# SRSF1 (Serine/arginine-rich splicing factor 1), Homo sapiens (entries 1 to 243 of 1215)

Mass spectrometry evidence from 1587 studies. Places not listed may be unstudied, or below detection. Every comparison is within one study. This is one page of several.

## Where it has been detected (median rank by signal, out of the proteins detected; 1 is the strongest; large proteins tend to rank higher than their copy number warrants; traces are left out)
  chorionic villus [#20 of 680 (1 study)]
  Hep3B2.1-7 cells [#74 of 6600 (1 study)]
  OV231 cells [#84 of 7200 (1 study)]
  hESC-derived organoids [#85 of 7200 (1 study)]
  medulloblastoma [#92 of 7700 (2 studies, 91 to 94)]
  mobilized peripheral blood CD34+ cells [#98 of 8300 (1 study)]
  kidney organoids [#68 of 3800 (2 studies, 56 to 80)]
  leukemic stem/progenitor cells [#97 of 7800 (1 study)]
  OPM-2 cells [#100 of 8100 (1 study)]
  medulloblastoma tumor [#100 of 8300 (1 study)]
  HSC-6 cells [#65 of 3200 (1 study)]
  pluripotent stem cells [#89 of 5600 (1 study)]
  LP-1 cells [#110 of 8100 (1 study)]
  stem cell-derived islets [#83 of 4700 (1 study)]
  D283 Med cells [#120 of 9600 (1 study)]
  iPSC-derived dopaminergic neurons [#120 of 8800 (1 study)]
  BeWo b30 cells [#83 of 4000 (1 study)]
  differentiated neurons [#75 of 3200 (1 study)]
  intermediate monocytes [#88 of 4100 (1 study)]
  OVCAR-3 cells [#120 of 7300 (3 studies, 100 to 350)]
  induced neurons [#110 of 5900 (5 studies, 90 to 1500)]
  TEX cells [#120 of 6800 (1 study)]
  diffuse intrinsic pontine glioma cells [#76 of 2600 (1 study)]
  iPSC-derived midbrain progenitor cells [#130 of 6700 (1 study)]
  PSN1 cells [#150 of 8900 (1 study)]
  1411H cells [#73 of 2100 (1 study)]
  OMM2.3 cells [#92 of 3300 (1 study)]
  AML cells [#130 of 5800 (4 studies, 64 to 2400)]
  iPSC-derived podocytes [#97 of 3400 (1 study)]
  SCC-25 cells [#96 of 3300 (1 study)]
  colon cancer cells [#130 of 6100 (1 study)]
  HEK293 Flp-In cells [#160 of 8400 (1 study)]
  neural stem cells [#160 of 8400 (2 studies, 130 to 190)]
  motor cortex [#99 of 3000 (1 study)]
  proximal tubular epithelial cells [#150 of 6400 (1 study)]
  lymphoma cell lines [#180 of 9100 (1 study)]
  iPSC-derived neural cells [#170 of 8300 (1 study)]
  DAOY cells [#140 of 5900 (2 studies, 140 to 150)]
  Flp-In T-REx 293 cells [#170 of 8300 (1 study)]
  cultured cancer cells [#180 of 8300 (1 study)]
  Huh7 cells (Homo sapiens with MERS coronavirus) [#160 of 6900 (1 study)]
  HD-MB03 cells [#130 of 4300 (2 studies, 96 to 160)]
  ABC-1 cells [#110 of 3300 (1 study)]
  iPS cells [#110 of 3400 (5 studies, 98 to 170)]
  iPSC-derived cardiac cells [#160 of 6800 (1 study)]
  HK-2 cells [#130 of 4600 (2 studies, 65 to 200)]
  A2780 cells [#150 of 6100 (4 studies, 79 to 290)]
  neuroepithelial stem cells [#110 of 3200 (1 study)]
  PEO1 cells [#160 of 6300 (1 study)]
  Burkitt lymphoma tumor [#140 of 4900 (1 study)]
  acute myeloid leukemia cells [#130 of 4300 (1 study)]
  MDA-MB-436 cells [#81 of 1600 (1 study)]
  EA.hy926 cells [#180 of 7900 (2 studies, 84 to 270)]
  aortic smooth muscle cells [#150 of 5300 (1 study)]
  peripheral blood AML blasts [#150 of 5500 (1 study)]
  AML blasts [#150 of 5800 (2 studies, 110 to 190)]
  NLF cells [#120 of 3600 (1 study)]
  trophectoderm-like cells [#190 of 8600 (1 study)]
  LS180 cells [#220 of 11000 (1 study)]
  neural progenitor cells [#140 of 4700 (4 studies, 37 to 250)]
  NBL-S cells [#130 of 3900 (1 study)]
  HMC3 cells [#190 of 8100 (2 studies, 39 to 340)]
  iPSC-derived neurons [#170 of 6800 (6 studies, 89 to 490)]
  endothelial colony forming cells [#190 of 8300 (1 study)]
  brainstem organoids [#120 of 3000 (1 study)]
  LUHMES cells [#150 of 4700 (2 studies, 110 to 180)]
  HCT-15 cells [#170 of 5900 (2 studies, 120 to 220)]
  SH-SY5Y cells [#180 of 7100 (16 studies, middle half 150 to 260)]
  cerebral organoids [#160 of 5400 (9 studies, middle half 110 to 200)]
  RD cells (Homo sapiens with Enterovirus A71) [#120 of 2600 (1 study)]
  SeAx cells [#130 of 3500 (1 study)]
  mammary xenograft tumor (Homo sapiens with Mus musculus) [#200 of 8100 (1 study)]
  peripheral blood leukemia cells [#170 of 5600 (3 studies, 160 to 180)]
  skeletal muscle organoids [#69 of 920 (1 study)]
  Ewing sarcoma xenograft tumors (Homo sapiens with Mus musculus) [#170 of 5600 (1 study)]
  LGG275 astrocytoma cells [#170 of 5300 (1 study)]
  BEAS-2B cells [#160 of 5100 (2 studies, 120 to 210)]
  ventricular zone [#120 of 2600 (1 study)]
  umbilical cord blood [#110 of 2200 (1 study)]
  H9 embryonic stem cells [#160 of 4600 (1 study)]
  cortical plate [#120 of 2600 (1 study)]
  neural stem cell spheroids [#120 of 2600 (1 study)]
  breast cell lines [#120 of 2300 (1 study)]
  H441 cells [#210 of 7600 (3 studies, 150 to 320)]
  induced pluripotent stem cells [#200 of 7000 (20 studies, middle half 130 to 400)]
  NT2 cells [#190 of 6100 (2 studies, 150 to 230)]
  SK-MEL-2 cells [#200 of 6600 (1 study)]
  H460 cells [#170 of 4800 (2 studies, 140 to 200)]
  HGEK-16 gingival keratinocytes (Homo sapiens with Aggregatibacter aphrophilus with Aggregatibacter actinomycetemcomitans) [#140 of 3300 (1 study)]
  HGEK-16 gingival keratinocytes [#140 of 3100 (1 study)]
  Merkel cell carcinoma xenograft tumor (Homo sapiens with Mus musculus) [#260 of 11000 (1 study)]
  KM12SM cells [#200 of 6700 (1 study)]
  1321N1 cells [#260 of 11000 (1 study)]
  HGEK-16 gingival keratinocytes (Homo sapiens with Aggregatibacter aphrophilus) [#140 of 3300 (1 study)]
  HEK293T cells (Homo sapiens with Severe acute respiratory syndrome coronavirus 2) [#180 of 5200 (1 study)]
  BE(2)-C cells [#190 of 5400 (2 studies, 150 to 230)]
  KM12C cells [#210 of 6800 (1 study)]
  MelJuSo cells [#180 of 5000 (2 studies, 130 to 240)]
  chronic lymphocytic leukemia cells [#160 of 3800 (3 studies, 55 to 250)]
  pancreatic cancer cells [#210 of 6300 (3 studies, 120 to 280)]
  A375R cells [#200 of 5600 (1 study)]
  MEG-01 cells [#230 of 7300 (2 studies)]
  prostate cancer cells [#180 of 4500 (4 studies, 160 to 460)]
  MCF7-TR cells [#96 of 1300 (1 study)]
  Hs 578T cells [#210 of 5800 (1 study)]
  HEL cells [#200 of 5500 (1 study)]
  HEK293 cells [#200 of 5400 (53 studies, middle half 140 to 270)]
  EGI-1 cells [#210 of 5800 (1 study)]
  Purkinje cells [#160 of 3400 (1 study)]
  Flp-In 293 cells [#240 of 7700 (1 study)]
  BJ-5ta cells [#220 of 6400 (1 study)]
  CHLA-266 cells [#140 of 2700 (1 study)]
  MOLT-4 cells [#210 of 5600 (2 studies, 170 to 240)]
  thymus [#160 of 3100 (1 study)]
  THP-1 cells [#190 of 4400 (20 studies, middle half 140 to 320)]
  HEK293A cells [#190 of 4400 (1 study)]
  glioma stem cells [#240 of 7000 (3 studies, 180 to 380)]
  DKFZ-BT40 cells [#210 of 5600 (1 study)]
  frontal lobe [#160 of 3000 (1 study)]
  HEK293T cells [#200 of 4900 (49 studies, middle half 150 to 280)]
  gastric cancer cell lines [#250 of 7500 (1 study)]
  CD8+ CAR-T cells [#230 of 6400 (1 study)]
  brain microvascular endothelial cells [#200 of 4900 (5 studies, 160 to 290)]
  SW1990 cells [#240 of 7000 (1 study)]
  pluripotent stem cell-derived neurons [#180 of 4100 (1 study)]
  RC-K8 cells [#260 of 7800 (1 study)]
  JSQ-3 cells [#170 of 3300 (1 study)]
  Mast97 cells [#270 of 8700 (1 study)]
  MAST109 cells [#270 of 8700 (1 study)]
  SNU-423 cells [#240 of 6600 (1 study)]
  RS4;11 cells [#220 of 5800 (1 study)]
  Huh7 xenograft tumor (Homo sapiens with Mus musculus) [#200 of 4400 (1 study)]
  epithelial cells [#160 of 2900 (1 study)]
  A431 cells [#230 of 6200 (4 studies, 45 to 370)]
  SW480 cells [#240 of 6500 (9 studies, middle half 200 to 310)]
  fibroblasts (Homo sapiens with Human betaherpesvirus 5) [#240 of 6900 (1 study)]
  differentiated SH-SY5Y cells [#110 of 1300 (1 study)]
  T-REx-293 cells [#250 of 7100 (2 studies, 180 to 320)]
  cardiac endothelial cells [#270 of 8400 (1 study)]
  AC16 cells [#240 of 6500 (2 studies, 220 to 260)]
  CD4+ T cells [#210 of 5200 (4 studies, 40 to 220)]
  CD4+CCR6+ T cells [#210 of 5000 (1 study)]
  RPMI-8226 cells [#210 of 4900 (3 studies, 170 to 230)]
  EBC-1 cells [#210 of 5000 (2 studies, 130 to 290)]
  amniotic fluid cells [#160 of 2700 (1 study)]
  embryonic stem cells [#250 of 7100 (6 studies, 73 to 440)]
  QBI-293 cells [#250 of 7000 (1 study)]
  K562 cells [#230 of 5900 (24 studies, middle half 160 to 300)]
  SW480 and SW620 cells [#180 of 3700 (1 study)]
  brain endothelial cells [#280 of 8500 (1 study)]
  iPSC-derived skeletal muscle cells [#100 of 1200 (1 study)]
  Huh7 cells (Homo sapiens with SARS coronavirus) [#250 of 6500 (1 study)]
  SW620 cells [#220 of 5000 (6 studies, 110 to 700)]
  iPSC-derived cardiomyocyte differentiation culture [#200 of 4400 (1 study)]
  cortical organoids [#210 of 4800 (5 studies, 120 to 720)]
  brain organoids (Homo sapiens with Oropouche virus) [#220 of 5200 (1 study)]
  embryoid bodies [#260 of 7200 (1 study)]
  Calu-3 cells [#270 of 7400 (2 studies, 240 to 300)]
  peripheral blood leukocytes [#200 of 4100 (1 study)]
  lung endothelial cells [#290 of 8500 (1 study)]
  peripheral blood mononuclear cells [#240 of 5900 (5 studies, 110 to 430)]
  bone marrow leukemic blasts [#150 of 2200 (1 study)]
  HGEK-16 gingival keratinocytes (Homo sapiens with Aggregatibacter actinomycetemcomitans) [#180 of 3300 (1 study)]
  WM239A cells [#270 of 7200 (1 study)]
  HEL92.1.7 cells [#240 of 5800 (1 study)]
  U251 cells [#230 of 5400 (3 studies, 150 to 400)]
  medial ganglionic eminence [#88 of 760 (1 study)]
  UT-7 cells [#240 of 5900 (1 study)]
  SK-N-BE(2) cells (Homo sapiens with Human alphaherpesvirus 3) [#240 of 5600 (1 study)]
  HPB-ALL cells [#180 of 3200 (1 study)]
  iPSC-derived cortical neurons [#240 of 5500 (2 studies, 81 to 390)]
  CD34+ hematopoietic stem/progenitor cells [#270 of 7000 (1 study)]
  astrocytes [#200 of 4000 (3 studies, 130 to 560)]
  HepG2 cells [#250 of 5800 (21 studies, middle half 170 to 290)]
  A549 cells (Homo sapiens with Influenza A virus) [#270 of 7100 (4 studies, 120 to 420)]
  kidney endothelial cells [#300 of 8500 (1 study)]
  SK-N-BE(2)-C cells [#220 of 4700 (1 study)]
  Expi293F cells [#190 of 3400 (1 study)]
  cortical neurons [#150 of 2200 (1 study)]
  TT cells [#300 of 8100 (1 study)]
  KG-1a cells [#260 of 6000 (1 study)]
  Huh7 cells [#270 of 6500 (14 studies, middle half 210 to 340)]
  iPSC-derived cardiomyocytes [#230 of 4600 (8 studies, middle half 150 to 400)]
  SK-N-SH cells (Homo sapiens with West Nile virus) [#190 of 3200 (1 study)]
  SQ20B cells [#190 of 3200 (1 study)]
  MFM223 and MDA-MB-231 cells [#280 of 6900 (1 study)]
  LNCaP-abl cells [#150 of 1900 (1 study)]
  NB1 cells [#310 of 8300 (2 studies, 220 to 400)]
  BT-474 cells [#260 of 5800 (4 studies, 97 to 640)]
  teratoma [#200 of 3400 (1 study)]
  SU.86.86 cells [#300 of 7900 (1 study)]
  spleen [#190 of 3200 (1 study)]
  HAP1 cells [#290 of 7000 (12 studies, middle half 230 to 340)]
  KYSE-270 cells [#310 of 8300 (1 study)]
  SUP-T1 cells [#180 of 2700 (2 studies, 170 to 180)]
  liver endothelial cells [#320 of 8400 (1 study)]
  KCNR cells [#320 of 8700 (1 study)]
  neuroblastoma cells [#140 of 1600 (3 studies, 98 to 400)]
  N/TERT-1 keratinocytes [#290 of 6900 (1 study)]
  stem cell-derived cerebral organoids [#260 of 5600 (1 study)]
  Mono-Mac-6 cells [#270 of 6000 (1 study)]
  cholangiocytes [#300 of 7500 (1 study)]
  C1R cells [#170 of 2200 (1 study)]
  LPS141 cells [#290 of 6600 (1 study)]
  oral squamous cell carcinoma [#240 of 4600 (1 study)]
  SKM-1 cells [#270 of 6000 (1 study)]
  SK-N-SH cells [#200 of 3300 (1 study)]
  SK-N-SH cells (Homo sapiens with Japanese encephalitis virus) [#200 of 3200 (1 study)]
  ML-2 cells [#270 of 5800 (1 study)]
  BT12 cells [#170 of 2400 (1 study)]
  MIA PaCa-2 cells [#250 of 5100 (13 studies, middle half 200 to 320)]
  iPSC-derived astrocytes [#290 of 6800 (4 studies, 150 to 730)]
  iPSC-derived endothelial cells [#290 of 6700 (1 study)]
  MD55A3 cells [#310 of 7700 (1 study)]
  H1792 cells [#190 of 2900 (1 study)]
  BT-549 cells [#270 of 5900 (4 studies, 190 to 390)]
  HEK293T cells (Homo sapiens with Human immunodeficiency virus 2) [#100 of 820 (1 study)]
  NT2-D1 cells [#250 of 4800 (1 study)]
  VCaP cells [#290 of 6300 (2 studies, 200 to 370)]
  dentate gyrus [#250 of 4900 (1 study)]
  choroid plexus organoids [#290 of 6300 (1 study)]
  HEK293T cells (Homo sapiens with Human immunodeficiency virus 1) [#100 of 800 (1 study)]
  naive T cells [#270 of 5400 (1 study)]
  AMO-1 cells [#230 of 3900 (2 studies, 95 to 360)]
  lateral ganglionic eminence [#100 of 770 (1 study)]
  ovarian carcinoma [#240 of 4400 (1 study)]
  iPSC-derived neuronal cells [#320 of 7600 (1 study)]
  RMG-1 cells [#180 of 2500 (1 study)]
  DKFZ-BT66 cells [#280 of 5700 (1 study)]
  MM6 cells [#280 of 5900 (1 study)]
  DU145 cells [#290 of 6200 (2 studies, 270 to 310)]
  cardiac microtissue [#210 of 3300 (1 study)]
  IGROV1 cells [#260 of 5200 (1 study)]
  EOL-1 cells [#280 of 5900 (1 study)]
  SD-1 cells [#280 of 5700 (1 study)]
  KG-1 cells [#290 of 6000 (1 study)]
  RD cells [#330 of 7700 (2 studies, 260 to 390)]
  SIG-M5 cells [#280 of 5800 (1 study)]
  BLM cells [#330 of 7700 (1 study)]
  memory T cells [#280 of 5500 (1 study)]
  pancreatic neuroendocrine neoplasm [#310 of 7000 (1 study)]
  mesangial cells [#310 of 6800 (1 study)]
  U2OS cells [#260 of 4800 (20 studies, middle half 190 to 500)]